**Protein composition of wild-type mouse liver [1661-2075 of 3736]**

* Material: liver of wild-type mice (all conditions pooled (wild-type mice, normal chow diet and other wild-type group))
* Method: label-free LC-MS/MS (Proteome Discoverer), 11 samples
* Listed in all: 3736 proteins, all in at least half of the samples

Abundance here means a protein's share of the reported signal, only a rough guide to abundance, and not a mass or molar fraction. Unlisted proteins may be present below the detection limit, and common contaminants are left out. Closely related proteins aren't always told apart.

| Rank | Symbol | Amount (ppm) | Detected in |
| --- | --- | --- | --- |
| 1661 | Nemf | 21 | 11/11 |
| 1662 | Coq3 | 21 | 11/11 |
| 1663 | Mrps34 | 21 | 11/11 |
| 1664 | Thrap3 | 21 | 11/11 |
| 1665 | Ptbp3 | 21 | 11/11 |
| 1666 | Cyp2c68 | 21 | 11/11 |
| 1667 | Fkbp8 | 21 | 11/11 |
| 1668 | Dazap1 | 21 | 11/11 |
| 1669 | Tbl2 | 21 | 11/11 |
| 1670 | Arsb | 21 | 11/11 |
| 1671 | Q8VE95 | 21 | 11/11 |
| 1672 | Hsd17b7 | 21 | 11/11 |
| 1673 | Skp1 | 21 | 11/11 |
| 1674 | L3hypdh | 21 | 11/11 |
| 1675 | Apex1 | 21 | 11/11 |
| 1676 | Cd36 | 21 | 11/11 |
| 1677 | Pxn | 21 | 11/11 |
| 1678 | Pir | 21 | 11/11 |
| 1679 | Ifi35 | 21 | 11/11 |
| 1680 | Myo1e | 21 | 11/11 |
| 1681 | Sec23b | 21 | 11/11 |
| 1682 | Hdhd2 | 21 | 11/11 |
| 1683 | Dhcr24 | 21 | 11/11 |
| 1684 | Snap23 | 21 | 11/11 |
| 1685 | Rmnd1 | 21 | 11/11 |
| 1686 | Pex6 | 21 | 11/11 |
| 1687 | Sec23ip | 21 | 11/11 |
| 1688 | Sugct | 21 | 11/11 |
| 1689 | Ppp1ca | 21 | 11/11 |
| 1690 | Spta1 | 21 | 11/11 |
| 1691 | Carhsp1 | 20 | 11/11 |
| 1692 | Sec11a | 20 | 11/11 |
| 1693 | Dap3 | 20 | 11/11 |
| 1694 | Scamp3 | 20 | 11/11 |
| 1695 | Mrpl39 | 20 | 11/11 |
| 1696 | Ndufab1 | 20 | 11/11 |
| 1697 | Pex19 | 20 | 11/11 |
| 1698 | Arpc5l | 20 | 11/11 |
| 1699 | Eif6 | 20 | 11/11 |
| 1700 | Eif3k | 20 | 11/11 |
| 1701 | Lclat1 | 20 | 11/11 |
| 1702 | Hrg | 20 | 11/11 |
| 1703 | Timm13 | 20 | 11/11 |
| 1704 | Mrpl12 | 20 | 11/11 |
| 1705 | Tmed2 | 20 | 11/11 |
| 1706 | Uchl5 | 20 | 11/11 |
| 1707 | Sh3bgrl | 20 | 11/11 |
| 1708 | Asgr2 | 20 | 11/11 |
| 1709 | Cask | 20 | 11/11 |
| 1710 | Syne2 | 20 | 11/11 |
| 1711 | Ddx46 | 20 | 11/11 |
| 1712 | Vps13a | 20 | 11/11 |
| 1713 | Pgp | 20 | 11/11 |
| 1714 | Gsdmd | 20 | 11/11 |
| 1715 | Tbcel | 20 | 11/11 |
| 1716 | Faf2 | 20 | 11/11 |
| 1717 | Cd1d1 | 20 | 11/11 |
| 1718 | Cpne1 | 19 | 11/11 |
| 1719 | Prpf40a | 19 | 11/11 |
| 1720 | Ostf1 | 19 | 11/11 |
| 1721 | Afg3l1 | 19 | 11/11 |
| 1722 | Dsg2 | 19 | 11/11 |
| 1723 | Atp2b1 | 19 | 11/11 |
| 1724 | Vps25 | 19 | 11/11 |
| 1725 | Hectd3 | 19 | 11/11 |
| 1726 | Atp6v0d1 | 19 | 11/11 |
| 1727 | Sfxn5 | 19 | 11/11 |
| 1728 | Txndc17 | 19 | 11/11 |
| 1729 | Ube2d3 | 19 | 11/11 |
| 1730 | Cyfip1 | 19 | 11/11 |
| 1731 | QNG1 | 19 | 11/11 |
| 1732 | Nedd4 | 19 | 11/11 |
| 1733 | Acp5 | 19 | 11/11 |
| 1734 | Mif | 19 | 11/11 |
| 1735 | Slc25a23 | 19 | 11/11 |
| 1736 | Mbl1 | 19 | 11/11 |
| 1737 | Pdxdc1 | 19 | 11/11 |
| 1738 | Cnn2 | 19 | 11/11 |
| 1739 | Inhca | 19 | 11/11 |
| 1740 | Pex13 | 19 | 11/11 |
| 1741 | Hnrnpul1 | 19 | 11/11 |
| 1742 | Cul2 | 19 | 11/11 |
| 1743 | Ergic1 | 19 | 11/11 |
| 1744 | Stx4 | 19 | 11/11 |
| 1745 | Hsd3b7 | 19 | 11/11 |
| 1746 | Synj2bp | 19 | 11/11 |
| 1747 | Sumo3 | 19 | 11/11 |
| 1748 | Mtor | 19 | 11/11 |
| 1749 | Spag9 | 19 | 11/11 |
| 1750 | Rhot2 | 19 | 11/11 |
| 1751 | Cops8 | 18 | 11/11 |
| 1752 | Ddx58 | 18 | 11/11 |
| 1753 | Cryl1 | 18 | 11/11 |
| 1754 | Coro1a | 18 | 11/11 |
| 1755 | Fxn | 18 | 11/11 |
| 1756 | Itpa | 18 | 11/11 |
| 1757 | Pctp | 18 | 11/11 |
| 1758 | Ubxn1 | 18 | 11/11 |
| 1759 | Flot1 | 18 | 11/11 |
| 1760 | Ccdc51 | 18 | 11/11 |
| 1761 | Tnpo1 | 18 | 11/11 |
| 1762 | Fcgr2b | 18 | 11/11 |
| 1763 | Mrpl17 | 18 | 11/11 |
| 1764 | Sf3a3 | 18 | 11/11 |
| 1765 | Edf1 | 18 | 11/11 |
| 1766 | Hectd1 | 18 | 11/11 |
| 1767 | Nup210 | 18 | 11/11 |
| 1768 | Arf6 | 18 | 11/11 |
| 1769 | Dhrs7 | 18 | 11/11 |
| 1770 | Gnas | 18 | 11/11 |
| 1771 | Psmb9 | 18 | 11/11 |
| 1772 | Mmab | 18 | 11/11 |
| 1773 | Lamp1 | 18 | 11/11 |
| 1774 | Chmp4b | 18 | 11/11 |
| 1775 | Tpm1 | 18 | 11/11 |
| 1776 | Sf1 | 18 | 11/11 |
| 1777 | Rbbp4 | 18 | 11/11 |
| 1778 | Rras | 18 | 11/11 |
| 1779 | Bax | 18 | 11/11 |
| 1780 | Mrpl46 | 18 | 11/11 |
| 1781 | mKIAA0094 | 18 | 11/11 |
| 1782 | Gfer | 18 | 11/11 |
| 1783 | Igtp | 18 | 11/11 |
| 1784 | Anp32b | 18 | 11/11 |
| 1785 | Macrod1 | 18 | 11/11 |
| 1786 | Ncstn | 18 | 11/11 |
| 1787 | Tomm22 | 18 | 11/11 |
| 1788 | Slc37a4 | 17 | 11/11 |
| 1789 | Usp7 | 17 | 11/11 |
| 1790 | Sco1 | 17 | 11/11 |
| 1791 | Prpf6 | 17 | 11/11 |
| 1792 | Grb2 | 17 | 11/11 |
| 1793 | Ilf2 | 17 | 11/11 |
| 1794 | Cmah | 17 | 11/11 |
| 1795 | Galns | 17 | 11/11 |
| 1796 | Mtap | 17 | 11/11 |
| 1797 | Itpr2 | 17 | 11/11 |
| 1798 | Ppp5c | 17 | 11/11 |
| 1799 | Colgalt1 | 17 | 11/11 |
| 1800 | Coa3 | 17 | 11/11 |
| 1801 | Sdf2l1 | 17 | 11/11 |
| 1802 | Rexo2 | 17 | 11/11 |
| 1803 | Gcsh | 17 | 11/11 |
| 1804 | Tm7sf2 | 17 | 11/11 |
| 1805 | Mmaa | 17 | 11/11 |
| 1806 | C8g | 17 | 11/11 |
| 1807 | Rtn3 | 17 | 11/11 |
| 1808 | Prkar1a | 17 | 11/11 |
| 1809 | Rbp4 | 17 | 11/11 |
| 1810 | Gnpnat1 | 17 | 11/11 |
| 1811 | Rbpms | 17 | 11/11 |
| 1812 | Rab8a | 17 | 11/11 |
| 1813 | Gmfb | 17 | 11/11 |
| 1814 | Flii | 17 | 11/11 |
| 1815 | Sart3 | 17 | 11/11 |
| 1816 | Taok3 | 17 | 11/11 |
| 1817 | Vnn1 | 17 | 11/11 |
| 1818 | Son | 17 | 11/11 |
| 1819 | Hexb | 17 | 11/11 |
| 1820 | Stab2 | 17 | 11/11 |
| 1821 | Ufd1 | 17 | 11/11 |
| 1822 | Zmpste24 | 17 | 11/11 |
| 1823 | Tmem19 | 17 | 11/11 |
| 1824 | Nap1l1 | 17 | 11/11 |
| 1825 | Tomm40 | 17 | 11/11 |
| 1826 | Spcs3 | 17 | 11/11 |
| 1827 | Fcgrt | 17 | 11/11 |
| 1828 | Mesd | 17 | 11/11 |
| 1829 | Ccdc124 | 16 | 11/11 |
| 1830 | Cul3 | 16 | 11/11 |
| 1831 | Cnot1 | 16 | 11/11 |
| 1832 | Slc29a1 | 16 | 11/11 |
| 1833 | Itga5 | 16 | 11/11 |
| 1834 | Rpl39 | 16 | 11/11 |
| 1835 | Mvk | 16 | 11/11 |
| 1836 | Sbds | 16 | 11/11 |
| 1837 | Stx12 | 16 | 11/11 |
| 1838 | Sel1l | 16 | 11/11 |
| 1839 | Col6a1 | 16 | 11/11 |
| 1840 | Slc38a4 | 16 | 11/11 |
| 1841 | Q8BZ07 | 16 | 11/11 |
| 1842 | Yap1 | 16 | 11/11 |
| 1843 | Pcdh1 | 16 | 11/11 |
| 1844 | U2af1 | 16 | 11/11 |
| 1845 | Luc7l2 | 16 | 11/11 |
| 1846 | Rock2 | 16 | 11/11 |
| 1847 | Mrps11 | 16 | 11/11 |
| 1848 | Dynll2 | 16 | 11/11 |
| 1849 | Ube2k | 16 | 11/11 |
| 1850 | Slc22a1 | 16 | 11/11 |
| 1851 | Ctsc | 16 | 11/11 |
| 1852 | Igkv1-110 | 16 | 11/11 |
| 1853 | Gcc2 | 16 | 11/11 |
| 1854 | Fyco1 | 16 | 11/11 |
| 1855 | Usp47 | 16 | 11/11 |
| 1856 | Snrpa1 | 16 | 11/11 |
| 1857 | Rbm39 | 16 | 11/11 |
| 1858 | Rbm14 | 16 | 11/11 |
| 1859 | Rab9a | 16 | 11/11 |
| 1860 | Abcf2 | 16 | 11/11 |
| 1861 | mKIAA1101 | 16 | 11/11 |
| 1862 | Cxadr | 16 | 11/11 |
| 1863 | Htra2 | 16 | 11/11 |
| 1864 | Stim1 | 16 | 11/11 |
| 1865 | Dpm1 | 16 | 11/11 |
| 1866 | Rab5b | 16 | 11/11 |
| 1867 | Cul5 | 15 | 11/11 |
| 1868 | Tmem14c | 15 | 11/11 |
| 1869 | Mylk | 15 | 11/11 |
| 1870 | Pdk1 | 15 | 11/11 |
| 1871 | Arl6ip5 | 15 | 11/11 |
| 1872 | Abcg2 | 15 | 11/11 |
| 1873 | Elob | 15 | 11/11 |
| 1874 | Tmem9 | 15 | 11/11 |
| 1875 | Tor1aip1 | 15 | 11/11 |
| 1876 | Rad23a | 15 | 11/11 |
| 1877 | Ube4a | 15 | 11/11 |
| 1878 | Akr1c20 | 15 | 11/11 |
| 1879 | Ociad2 | 15 | 11/11 |
| 1880 | Emc8 | 15 | 11/11 |
| 1881 | Timm8a1 | 15 | 10/11 |
| 1882 | Pcmt1 | 15 | 11/11 |
| 1883 | Psmb10 | 15 | 11/11 |
| 1884 | Vtn | 15 | 11/11 |
| 1885 | Ddx6 | 15 | 11/11 |
| 1886 | Vps26a | 15 | 11/11 |
| 1887 | Sirt5 | 15 | 11/11 |
| 1888 | Pdap1 | 15 | 11/11 |
| 1889 | Uap1l1 | 15 | 11/11 |
| 1890 | Nedd8 | 15 | 11/11 |
| 1891 | Ngp | 15 | 11/11 |
| 1892 | Cd47 | 15 | 11/11 |
| 1893 | Elovl2 | 15 | 11/11 |
| 1894 | Stard5 | 15 | 11/11 |
| 1895 | Inpp1 | 15 | 11/11 |
| 1896 | Zyx | 15 | 11/11 |
| 1897 | Bpgm | 15 | 11/11 |
| 1898 | Mrps9 | 15 | 11/11 |
| 1899 | Ddx21 | 15 | 11/11 |
| 1900 | Ubxn4 | 15 | 11/11 |
| 1901 | Aspscr1 | 15 | 11/11 |
| 1902 | Nat2 | 15 | 11/11 |
| 1903 | Gpld1 | 15 | 11/11 |
| 1904 | Mrpl18 | 15 | 11/11 |
| 1905 | Golga3 | 14 | 11/11 |
| 1906 | Ap2s1 | 14 | 11/11 |
| 1907 | Mrpl1 | 14 | 11/11 |
| 1908 | Proc | 14 | 11/11 |
| 1909 | Hgs | 14 | 11/11 |
| 1910 | Col6a2 | 14 | 11/11 |
| 1911 | Washc2 | 14 | 11/11 |
| 1912 | 1810009N02Rik | 14 | 11/11 |
| 1913 | Gas2 | 14 | 11/11 |
| 1914 | Glb1 | 14 | 11/11 |
| 1915 | Ilf3 | 14 | 11/11 |
| 1916 | Ndufaf4 | 14 | 11/11 |
| 1917 | Btd | 14 | 11/11 |
| 1918 | Mup13 | 14 | 11/11 |
| 1919 | Hip1r | 14 | 11/11 |
| 1920 | Ipo7 | 14 | 11/11 |
| 1921 | Atp6v1c1 | 14 | 11/11 |
| 1922 | Nudt16 | 14 | 11/11 |
| 1923 | Nans | 14 | 11/11 |
| 1924 | Vmp1 | 14 | 11/11 |
| 1925 | Ifitm3 | 14 | 11/11 |
| 1926 | Naaa | 14 | 11/11 |
| 1927 | Arfgef2 | 14 | 11/11 |
| 1928 | Cryzl2 | 14 | 11/11 |
| 1929 | Mrps23 | 14 | 11/11 |
| 1930 | Itpr1 | 14 | 11/11 |
| 1931 | Trnt1 | 14 | 11/11 |
| 1932 | Prkaa2 | 14 | 11/11 |
| 1933 | Hexa | 14 | 11/11 |
| 1934 | Snrpe | 14 | 11/11 |
| 1935 | Eef1e1 | 14 | 11/11 |
| 1936 | Skic2 | 14 | 11/11 |
| 1937 | Enpp1 | 14 | 11/11 |
| 1938 | Tm9sf4 | 14 | 11/11 |
| 1939 | Mrps31 | 14 | 11/11 |
| 1940 | Scrib | 14 | 11/11 |
| 1941 | Tmx1 | 14 | 11/11 |
| 1942 | Tmem126a | 14 | 11/11 |
| 1943 | Nat8 | 14 | 11/11 |
| 1944 | Ece1 | 14 | 11/11 |
| 1945 | Rdh16f2 | 13 | 11/11 |
| 1946 | Fetub | 13 | 11/11 |
| 1947 | Acta2 | 13 | 11/11 |
| 1948 | Ptpn11 | 13 | 11/11 |
| 1949 | Cyp4f15 | 13 | 11/11 |
| 1950 | Gstm4 | 13 | 11/11 |
| 1951 | Nudt21 | 13 | 11/11 |
| 1952 | Atp6v1h | 13 | 11/11 |
| 1953 | Rbp1 | 13 | 11/11 |
| 1954 | Dync1li1 | 13 | 11/11 |
| 1955 | Sae1 | 13 | 11/11 |
| 1956 | Hspb8 | 13 | 11/11 |
| 1957 | Fkbp5 | 13 | 11/11 |
| 1958 | ND4 | 13 | 11/11 |
| 1959 | Fuom | 13 | 11/11 |
| 1960 | Phka2 | 13 | 11/11 |
| 1961 | Rdh16f1 | 13 | 11/11 |
| 1962 | Cab39 | 13 | 11/11 |
| 1963 | H2ac21 | 13 | 11/11 |
| 1964 | Htatip2 | 13 | 11/11 |
| 1965 | Cops7a | 13 | 11/11 |
| 1966 | Tcerg1 | 13 | 11/11 |
| 1967 | Psme3 | 13 | 11/11 |
| 1968 | Osbp | 13 | 11/11 |
| 1969 | Gfm2 | 13 | 11/11 |
| 1970 | Enpp3 | 13 | 11/11 |
| 1971 | Hspb1 | 13 | 11/11 |
| 1972 | Sap18 | 13 | 11/11 |
| 1973 | Prorsd1 | 13 | 11/11 |
| 1974 | Tsn | 13 | 11/11 |
| 1975 | Mrps26 | 13 | 11/11 |
| 1976 | Pafah1b1 | 13 | 11/11 |
| 1977 | Tnks1bp1 | 13 | 11/11 |
| 1978 | Sec62 | 13 | 11/11 |
| 1979 | Clcc1 | 13 | 11/11 |
| 1980 | Ccdc93 | 13 | 11/11 |
| 1981 | Aprt | 13 | 11/11 |
| 1982 | Surf1 | 13 | 11/11 |
| 1983 | Polr2a | 13 | 11/11 |
| 1984 | Cdo1 | 13 | 11/11 |
| 1985 | Lrg1 | 13 | 11/11 |
| 1986 | Taco1 | 13 | 11/11 |
| 1987 | Rab5a | 13 | 11/11 |
| 1988 | Arpc1a | 13 | 11/11 |
| 1989 | Mcts1 | 13 | 11/11 |
| 1990 | Stxbp3 | 13 | 11/11 |
| 1991 | Mrps28 | 13 | 11/11 |
| 1992 | Ankfy1 | 13 | 11/11 |
| 1993 | Sra1 | 13 | 11/11 |
| 1994 | Nup155 | 13 | 11/11 |
| 1995 | Bak1 | 13 | 11/11 |
| 1996 | Mtfp1 | 12 | 11/11 |
| 1997 | C6 | 12 | 11/11 |
| 1998 | Hspa13 | 12 | 11/11 |
| 1999 | Ldlr | 12 | 11/11 |
| 2000 | Mrrf | 12 | 11/11 |
| 2001 | Rbm25 | 12 | 11/11 |
| 2002 | Pafah1b2 | 12 | 11/11 |
| 2003 | Eif2b5 | 12 | 11/11 |
| 2004 | Trappc8 | 12 | 11/11 |
| 2005 | Phkg2 | 12 | 11/11 |
| 2006 | Tars2 | 12 | 11/11 |
| 2007 | Ap3d1 | 12 | 11/11 |
| 2008 | Trip11 | 12 | 11/11 |
| 2009 | Tns1 | 12 | 11/11 |
| 2010 | Pcbd2 | 12 | 11/11 |
| 2011 | Pfdn2 | 12 | 11/11 |
| 2012 | Khdrbs1 | 12 | 11/11 |
| 2013 | Mrpl13 | 12 | 11/11 |
| 2014 | Ktn1 | 12 | 11/11 |
| 2015 | Uba2 | 12 | 11/11 |
| 2016 | Guk1 | 12 | 11/11 |
| 2017 | Thrsp | 12 | 11/11 |
| 2018 | Rb1cc1 | 12 | 11/11 |
| 2019 | Rtn4 | 12 | 11/11 |
| 2020 | Mcat | 12 | 11/11 |
| 2021 | Naa50 | 12 | 11/11 |
| 2022 | Ccar1 | 12 | 11/11 |
| 2023 | Lgals3bp | 12 | 11/11 |
| 2024 | Glrx | 12 | 11/11 |
| 2025 | Hmgn5 | 12 | 11/11 |
| 2026 | Sirt2 | 12 | 11/11 |
| 2027 | Rala | 12 | 11/11 |
| 2028 | Mfn2 | 12 | 11/11 |
| 2029 | Ago2 | 12 | 11/11 |
| 2030 | Smarcc2 | 12 | 11/11 |
| 2031 | Zfyve1 | 12 | 11/11 |
| 2032 | Sgta | 12 | 11/11 |
| 2033 | Acin1 | 12 | 11/11 |
| 2034 | Tmed7 | 12 | 11/11 |
| 2035 | Nrdc | 12 | 11/11 |
| 2036 | Flad1 | 12 | 11/11 |
| 2037 | Gbp7 | 12 | 11/11 |
| 2038 | Phkb | 12 | 11/11 |
| 2039 | S100a13 | 12 | 11/11 |
| 2040 | Nsun2 | 12 | 11/11 |
| 2041 | Adh4 | 12 | 11/11 |
| 2042 | Timm17b | 12 | 11/11 |
| 2043 | Gabarapl1 | 12 | 11/11 |
| 2044 | Arhgef1 | 12 | 11/11 |
| 2045 | Mrpl43 | 12 | 11/11 |
| 2046 | Gns | 12 | 11/11 |
| 2047 | Tagln | 12 | 11/11 |
| 2048 | Gm2a | 12 | 11/11 |
| 2049 | Thop1 | 12 | 11/11 |
| 2050 | Coq5 | 12 | 11/11 |
| 2051 | Pam16 | 12 | 11/11 |
| 2052 | Tmem135 | 12 | 11/11 |
| 2053 | Lpgat1 | 11 | 11/11 |
| 2054 | Klc4 | 11 | 11/11 |
| 2055 | Cops5 | 11 | 11/11 |
| 2056 | Mrpl40 | 11 | 11/11 |
| 2057 | Nub1 | 11 | 11/11 |
| 2058 | Kif1b | 11 | 11/11 |
| 2059 | Ralb | 11 | 11/11 |
| 2060 | C5 | 11 | 11/11 |
| 2061 | Apip | 11 | 11/11 |
| 2062 | Yars2 | 11 | 11/11 |
| 2063 | Lurap1l | 11 | 6/11 |
| 2064 | Crkl | 11 | 11/11 |
| 2065 | Bnip3 | 11 | 11/11 |
| 2066 | Kgd4 | 11 | 11/11 |
| 2067 | F11r | 11 | 8/11 |
| 2068 | Rab4a | 11 | 11/11 |
| 2069 | Itsn1 | 11 | 11/11 |
| 2070 | Efl1 | 11 | 11/11 |
| 2071 | Nup205 | 11 | 11/11 |
| 2072 | Trabd | 11 | 11/11 |
| 2073 | Clpb | 11 | 11/11 |
| 2074 | Ubap2l | 11 | 11/11 |
| 2075 | Ddrgk1 | 11 | 11/11 |